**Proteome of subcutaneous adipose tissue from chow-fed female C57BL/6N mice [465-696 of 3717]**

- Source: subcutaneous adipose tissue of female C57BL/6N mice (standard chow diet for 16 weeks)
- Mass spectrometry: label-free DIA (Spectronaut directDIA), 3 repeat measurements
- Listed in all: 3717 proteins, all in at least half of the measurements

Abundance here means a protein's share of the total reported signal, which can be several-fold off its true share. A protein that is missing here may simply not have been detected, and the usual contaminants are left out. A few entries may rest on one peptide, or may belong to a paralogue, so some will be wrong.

| symbol | description | share (ppm) | found in |
| --- | --- | --- | --- |
| Qdpr | Dihydropteridine reductase | 180 | 3/3 |
| Coro1b | Coronin-1B | 180 | 3/3 |
| Orm1 | Alpha-1-acid glycoprotein 1 | 180 | 3/3 |
| Bcat2 | Branched-chain-amino-acid aminotransferase, mitochondrial | 180 | 3/3 |
| Plbd2 | Putative phospholipase B-like 2 | 180 | 3/3 |
| Ddx1 | ATP-dependent RNA helicase DDX1 | 180 | 3/3 |
| Gsto1 | Glutathione S-transferase omega-1 | 180 | 3/3 |
| Adk | Adenosine kinase | 180 | 3/3 |
| Tmpo | Lamina-associated polypeptide 2, isoforms alpha/zeta | 180 | 3/3 |
| Rrbp1 | Ribosome-binding protein 1 | 180 | 3/3 |
| Atic | Bifunctional purine biosynthesis protein ATIC | 180 | 3/3 |
| Oxct2a | Succinyl-CoA:3-ketoacid coenzyme A transferase 2A, mitochondrial | 180 | 3/3 |
| Rgn | Regucalcin | 180 | 3/3 |
| Gstm1 | Glutathione S-transferase Mu 1 | 180 | 3/3 |
| Fah | Fumarylacetoacetase | 180 | 3/3 |
| Rps3 | Small ribosomal subunit protein uS3 | 180 | 3/3 |
| Hnrnpab | Heterogeneous nuclear ribonucleoprotein A/B | 180 | 3/3 |
| Hint1 | Adenosine 5'-monophosphoramidase HINT1 | 180 | 3/3 |
| Sub1 | Activated RNA polymerase II transcriptional coactivator p15 | 180 | 3/3 |
| Cbr3 | Carbonyl reductase [NADPH] 3 | 170 | 3/3 |
| Cdv3 | Protein CDV3 | 170 | 3/3 |
| Sars1 | Serine--tRNA ligase, cytoplasmic | 170 | 3/3 |
| Lypla1 | Acyl-protein thioesterase 1 | 170 | 3/3 |
| Rtn4 | Reticulon-4 | 170 | 3/3 |
| Cbr1 | Carbonyl reductase [NADPH] 1 | 170 | 3/3 |
| Actn4 | Alpha-actinin-4 | 170 | 3/3 |
| Rplp1 | Large ribosomal subunit protein P1 | 170 | 3/3 |
| Tbcb | Tubulin-folding cofactor B | 170 | 3/3 |
| Cox5b | Cytochrome c oxidase subunit 5B, mitochondrial | 170 | 3/3 |
| Rac1 | Ras-related C3 botulinum toxin substrate 1 | 170 | 3/3 |
| Suox | Sulfite oxidase, mitochondrial | 170 | 3/3 |
| Mtarc2 | Mitochondrial amidoxime reducing component 2 | 170 | 3/3 |
| Rpia | Ribose-5-phosphate isomerase | 170 | 3/3 |
| Mtco2 | Cytochrome c oxidase subunit 2 | 170 | 3/3 |
| A1bg | Alpha-1B-glycoprotein | 170 | 3/3 |
| Arf4 | ADP-ribosylation factor 4 | 170 | 3/3 |
| Ahsg | Alpha-2-HS-glycoprotein | 170 | 3/3 |
| Lpp | Lipoma-preferred partner homolog | 170 | 3/3 |
| Eea1 | Early endosome antigen 1 | 170 | 3/3 |
| Dab2 | Disabled homolog 2 | 170 | 3/3 |
| Sucla2 | Succinate--CoA ligase [ADP-forming] subunit beta, mitochondrial | 170 | 3/3 |
| Cct2 | T-complex protein 1 subunit beta | 170 | 3/3 |
| Kctd12 | BTB/POZ domain-containing protein KCTD12 | 160 | 3/3 |
| Tbca | Tubulin-specific chaperone A | 160 | 3/3 |
| Hadh | Hydroxyacyl-coenzyme A dehydrogenase, mitochondrial | 160 | 3/3 |
| Hnrnpu | Heterogeneous nuclear ribonucleoprotein U | 160 | 3/3 |
| Ddx17 | Probable ATP-dependent RNA helicase DDX17 | 160 | 3/3 |
| Ctsa | Lysosomal protective protein | 160 | 3/3 |
| Acat2 | Acetyl-CoA acetyltransferase, cytosolic | 160 | 3/3 |
| Atp1a2 | Sodium/potassium-transporting ATPase subunit alpha-2 | 160 | 3/3 |
| Cox6b1 | Cytochrome c oxidase subunit 6B1 | 160 | 3/3 |
| Bin1 | Myc box-dependent-interacting protein 1 | 160 | 3/3 |
| Ube2n | Ubiquitin-conjugating enzyme E2 N | 160 | 3/3 |
| Csad | Cysteine sulfinic acid decarboxylase | 160 | 3/3 |
| Pls3 | Plastin-3 | 160 | 3/3 |
| Hadhb | Trifunctional enzyme subunit beta, mitochondrial | 160 | 3/3 |
| Cwc27 | Spliceosome-associated protein CWC27 homolog | 160 | 3/3 |
| Eif6 | Eukaryotic translation initiation factor 6 | 160 | 3/3 |
| Txnl1 | Thioredoxin-like protein 1 | 160 | 3/3 |
| Clic1 | Chloride intracellular channel protein 1 | 160 | 3/3 |
| Bhmt | Betaine--homocysteine S-methyltransferase 1 | 160 | 3/3 |
| Septin8 | Septin-8 | 160 | 3/3 |
| Stom | Stomatin | 160 | 3/3 |
| Egfr | Epidermal growth factor receptor | 160 | 3/3 |
| Sod1 | Superoxide dismutase [Cu-Zn] | 160 | 3/3 |
| Rbbp9 | Serine hydrolase RBBP9 | 160 | 3/3 |
| Pgm1 | Phosphoglucomutase-1 | 160 | 3/3 |
| Nagk | N-acetyl-D-glucosamine kinase | 160 | 3/3 |
| Prdx4 | Peroxiredoxin-4 | 160 | 3/3 |
| Snrnp70 | U1 small nuclear ribonucleoprotein 70 kDa | 160 | 3/3 |
| Mfap2 | Microfibrillar-associated protein 2 | 160 | 3/3 |
| Col15a1 | Collagen alpha-1(XV) chain | 160 | 3/3 |
| Cmpk2 | UMP-CMP kinase 2, mitochondrial | 160 | 3/3 |
| Itgb1 | Integrin beta-1 | 160 | 3/3 |
| Cpq | Carboxypeptidase Q | 160 | 3/3 |
| Chmp4b | Charged multivesicular body protein 4b | 160 | 3/3 |
| Pacsin2 | Protein kinase C and casein kinase substrate in neurons protein 2 | 160 | 3/3 |
| Serpinh1 | Serpin H1 | 160 | 3/3 |
| Afm | Afamin | 160 | 3/3 |
| Acta1 | Actin, alpha skeletal muscle | 160 | 3/3 |
| Slc27a1 | Long-chain fatty acid transport protein 1 | 160 | 3/3 |
| Aqp1 | Aquaporin-1 | 160 | 3/3 |
| Baz2a | Bromodomain adjacent to zinc finger domain protein 2A | 160 | 3/3 |
| Coro1c | Coronin-1C | 160 | 3/3 |
| Pygb | Glycogen phosphorylase, brain form | 160 | 3/3 |
| Vtn | Vitronectin | 150 | 3/3 |
| Thrsp | Thyroid hormone-inducible hepatic protein | 150 | 3/3 |
| Ddx39b | Spliceosome RNA helicase Ddx39b | 150 | 3/3 |
| Mccc1 | Methylcrotonoyl-CoA carboxylase subunit alpha, mitochondrial | 150 | 3/3 |
| Pcbd1 | Pterin-4-alpha-carbinolamine dehydratase | 150 | 3/3 |
| Pnp | Purine nucleoside phosphorylase | 150 | 3/3 |
| Mbnl1 | Muscleblind-like protein 1 | 150 | 3/3 |
| Sugt1 | Protein SGT1 homolog | 150 | 3/3 |
| Get3 | ATPase GET3 | 150 | 3/3 |
| Cma1 | Chymase | 150 | 3/3 |
| Dnaja2 | DnaJ homolog subfamily A member 2 | 150 | 3/3 |
| Myh11 | Myosin-11 | 150 | 3/3 |
| Rnf114 | E3 ubiquitin-protein ligase RNF114 | 150 | 3/3 |
| Cd9 | CD9 antigen | 150 | 3/3 |
| Ppp1ca | Serine/threonine-protein phosphatase PP1-alpha catalytic subunit | 150 | 3/3 |
| Pgam1 | Phosphoglycerate mutase 1 | 150 | 3/3 |
| Vat1 | Synaptic vesicle membrane protein VAT-1 homolog | 150 | 3/3 |
| Gsta3 | Glutathione S-transferase A3 | 150 | 3/3 |
| H1-1 | Histone H1.1 | 150 | 3/3 |
| Tinagl1 | Tubulointerstitial nephritis antigen-like | 150 | 3/3 |
| Arcn1 | Coatomer subunit delta | 150 | 3/3 |
| Cbx1 | Chromobox protein homolog 1 | 150 | 3/3 |
| Apod | Apolipoprotein D | 150 | 3/3 |
| Vps29 | Vacuolar protein sorting-associated protein 29 | 150 | 3/3 |
| Rab1a | Ras-related protein Rab-1A | 150 | 3/3 |
| Cmbl | Carboxymethylenebutenolidase homolog | 150 | 3/3 |
| Itpa | Inosine triphosphate pyrophosphatase | 150 | 3/3 |
| Prpf19 | Pre-mRNA-processing factor 19 | 150 | 3/3 |
| Inhca | Inhibitor of carbonic anhydrase | 150 | 3/3 |
| H2-D1 | H-2 class I histocompatibility antigen, D-B alpha chain | 150 | 3/3 |
| Psme1 | Proteasome activator complex subunit 1 | 150 | 3/3 |
| Akirin1 | Akirin-1 | 150 | 3/3 |
| Cpn2 | Carboxypeptidase N subunit 2 | 150 | 3/3 |
| Rps8 | Small ribosomal subunit protein eS8 | 150 | 3/3 |
| Psmb10 | Proteasome subunit beta type-10 | 150 | 3/3 |
| Col6a1 | Collagen alpha-1(VI) chain | 150 | 3/3 |
| Spr | Sepiapterin reductase | 150 | 3/3 |
| Prkcsh | Glucosidase 2 subunit beta | 150 | 3/3 |
| Rbm14 | RNA-binding protein 14 | 150 | 3/3 |
| Napa | Alpha-soluble NSF attachment protein | 150 | 3/3 |
| Cox6c | Cytochrome c oxidase subunit 6C | 150 | 3/3 |
| Septin6 | Septin-6 | 150 | 3/3 |
| Kpnb1 | Importin subunit beta-1 | 150 | 3/3 |
| Spta1 | Spectrin alpha chain, erythrocytic 1 | 150 | 3/3 |
| Ppp1r7 | Protein phosphatase 1 regulatory subunit 7 | 140 | 3/3 |
| Mal2 | Protein MAL2 | 140 | 3/3 |
| Ddx3x | ATP-dependent RNA helicase DDX3X | 140 | 3/3 |
| Ier5 | Immediate early response gene 5 protein | 140 | 3/3 |
| Igkv6-17 | Immunoglobulin kappa chain variable 6-17 | 140 | 3/3 |
| Acadsb | Short/branched chain specific acyl-CoA dehydrogenase, mitochondrial | 140 | 3/3 |
| Trim16 | Tripartite motif-containing protein 16 | 140 | 2/3 |
| Oat | Ornithine aminotransferase, mitochondrial | 140 | 3/3 |
| Bcam | Basal cell adhesion molecule | 140 | 3/3 |
| Crip1 | Cysteine-rich protein 1 | 140 | 3/3 |
| Pak2 | Serine/threonine-protein kinase PAK 2 | 140 | 3/3 |
| Rpl6 | Large ribosomal subunit protein eL6 | 140 | 3/3 |
| Arpc3 | Actin-related protein 2/3 complex subunit 3 | 140 | 3/3 |
| Hagh | Hydroxyacylglutathione hydrolase, mitochondrial | 140 | 3/3 |
| Mtap | S-methyl-5'-thioadenosine phosphorylase | 140 | 3/3 |
| Dpyd | Dihydropyrimidine dehydrogenase [NADP(+)] | 140 | 3/3 |
| Krt7 | Keratin, type II cytoskeletal 7 | 140 | 3/3 |
| Capn2 | Calpain-2 catalytic subunit | 140 | 3/3 |
| Ubxn1 | UBX domain-containing protein 1 | 140 | 3/3 |
| Rbp4 | Retinol-binding protein 4 | 140 | 3/3 |
| Cct8 | T-complex protein 1 subunit theta | 140 | 3/3 |
| Pdhx | Pyruvate dehydrogenase protein X component, mitochondrial | 140 | 3/3 |
| Dhdh | Trans-1,2-dihydrobenzene-1,2-diol dehydrogenase | 140 | 3/3 |
| Dctn3 | Dynactin subunit 3 | 140 | 3/3 |
| Rab5c | Ras-related protein Rab-5C | 140 | 3/3 |
| Psmb4 | Proteasome subunit beta type-4 | 140 | 3/3 |
| Csrp1 | Cysteine and glycine-rich protein 1 | 140 | 3/3 |
| Tpd52l2 | Tumor protein D54 | 140 | 3/3 |
| Ube2l3 | Ubiquitin-conjugating enzyme E2 L3 | 140 | 3/3 |
| Acyp1 | Acylphosphatase-1 | 140 | 3/3 |
| Pakap | PALM2-AKAP2 fusion protein | 140 | 3/3 |
| Ech1 | Delta(3,5)-Delta(2,4)-dienoyl-CoA isomerase, mitochondrial | 140 | 3/3 |
| Mars1 | Methionine--tRNA ligase, cytoplasmic | 140 | 3/3 |
| Ruvbl2 | RuvB-like 2 | 140 | 3/3 |
| Rps7 | Small ribosomal subunit protein eS7 | 140 | 3/3 |
| Pycr3 | Pyrroline-5-carboxylate reductase 3 | 140 | 3/3 |
| Cops5 | COP9 signalosome complex subunit 5 | 140 | 3/3 |
| Pdlim5 | PDZ and LIM domain protein 5 | 140 | 3/3 |
| P01723 | Ig lambda-1 chain V region | 140 | 3/3 |
| Tns1 | Tensin-1 | 140 | 3/3 |
| Srsf6 | Serine/arginine-rich splicing factor 6 | 140 | 3/3 |
| Ppib | Peptidyl-prolyl cis-trans isomerase B | 130 | 3/3 |
| Gas6 | Growth arrest-specific protein 6 | 130 | 3/3 |
| Pabpc1 | Polyadenylate-binding protein 1 | 130 | 3/3 |
| Pygm | Glycogen phosphorylase, muscle form | 130 | 3/3 |
| Apeh | Acylamino-acid-releasing enzyme | 130 | 3/3 |
| Palld | Palladin | 130 | 3/3 |
| Nono | Non-POU domain-containing octamer-binding protein | 130 | 3/3 |
| Dguok | Deoxyguanosine kinase, mitochondrial | 130 | 3/3 |
| Eif2s1 | Eukaryotic translation initiation factor 2 subunit 1 | 130 | 3/3 |
| Pmpcb | Mitochondrial-processing peptidase subunit beta | 130 | 3/3 |
| Aldoc | Fructose-bisphosphate aldolase C | 130 | 3/3 |
| Rpn1 | Dolichyl-diphosphooligosaccharide--protein glycosyltransferase subunit 1 | 130 | 3/3 |
| Dpep1 | Dipeptidase 1 | 130 | 3/3 |
| Sec31a | Protein transport protein Sec31A | 130 | 3/3 |
| Rpl27a | Large ribosomal subunit protein uL15 | 130 | 3/3 |
| P01806 | Ig heavy chain V region 441 | 130 | 3/3 |
| Mdp1 | Magnesium-dependent phosphatase 1 | 130 | 3/3 |
| Rps5 | Small ribosomal subunit protein uS7 | 130 | 3/3 |
| Hmgcl | Hydroxymethylglutaryl-CoA lyase, mitochondrial | 130 | 3/3 |
| Rack1 | Small ribosomal subunit protein RACK1 | 130 | 3/3 |
| Pdlim7 | PDZ and LIM domain protein 7 | 130 | 3/3 |
| Txnrd1 | Thioredoxin reductase 1, cytoplasmic | 130 | 3/3 |
| Clu | Clusterin | 130 | 3/3 |
| H1-0 | Histone H1.0 | 130 | 3/3 |
| Hsd17b10 | 3-hydroxyacyl-CoA dehydrogenase type-2 | 130 | 3/3 |
| Ephx2 | Bifunctional epoxide hydrolase 2 | 130 | 3/3 |
| Septin7 | Septin-7 | 130 | 3/3 |
| Iqgap1 | Ras GTPase-activating-like protein IQGAP1 | 130 | 3/3 |
| Serpinb5 | Serpin B5 | 130 | 3/3 |
| Lyz2 | Lysozyme C-2 | 130 | 3/3 |
| Rpl32 | Large ribosomal subunit protein eL32 | 130 | 3/3 |
| Rps23 | Small ribosomal subunit protein uS12 | 130 | 3/3 |
| Rbbp4 | Histone-binding protein RBBP4 | 130 | 3/3 |
| Ruvbl1 | RuvB-like 1 | 130 | 3/3 |
| Rpl22 | Large ribosomal subunit protein eL22 | 130 | 3/3 |
| Efhd2 | EF-hand domain-containing protein D2 | 130 | 3/3 |
| Ak3 | GTP:AMP phosphotransferase AK3, mitochondrial | 130 | 3/3 |
| Acot2 | Acyl-coenzyme A thioesterase 2, mitochondrial | 130 | 3/3 |
| Cct3 | T-complex protein 1 subunit gamma | 130 | 3/3 |
| Pccb | Propionyl-CoA carboxylase beta chain, mitochondrial | 130 | 3/3 |
| Ndrg1 | Protein NDRG1 | 120 | 3/3 |
| Iars2 | Isoleucine--tRNA ligase, mitochondrial | 120 | 3/3 |
| Ca1 | Carbonic anhydrase 1 | 120 | 3/3 |
| Mvp | Major vault protein | 120 | 3/3 |
| Ppp1cc | Serine/threonine-protein phosphatase PP1-gamma catalytic subunit | 120 | 3/3 |
| Ablim1 | Actin-binding LIM protein 1 | 120 | 3/3 |
| Txn | Thioredoxin | 120 | 3/3 |
| Psmc3 | 26S proteasome regulatory subunit 6A | 120 | 3/3 |
| Lsp1 | Lymphocyte-specific protein 1 | 120 | 3/3 |
| Hnrnpul2 | Heterogeneous nuclear ribonucleoprotein U-like protein 2 | 120 | 3/3 |
| Esyt2 | Extended synaptotagmin-2 | 120 | 3/3 |
| Cd300lg | CMRF35-like molecule 9 | 120 | 3/3 |
| Adh5 | Alcohol dehydrogenase class-3 | 120 | 3/3 |
| Adrm1 | Proteasomal ubiquitin receptor ADRM1 | 120 | 3/3 |
| Dnajb11 | DnaJ homolog subfamily B member 11 | 120 | 3/3 |
| Grpel1 | GrpE protein homolog 1, mitochondrial | 120 | 3/3 |
| Cct5 | T-complex protein 1 subunit epsilon | 120 | 3/3 |
| Akr1c18 | Aldo-keto reductase family 1 member C18 | 120 | 3/3 |
| Myo1c | Unconventional myosin-Ic | 120 | 3/3 |
| Uqcrb | Cytochrome b-c1 complex subunit 7 | 120 | 3/3 |
| Gabarapl2 | Gamma-aminobutyric acid receptor-associated protein-like 2 | 120 | 3/3 |
| Cpne3 | Copine-3 | 120 | 3/3 |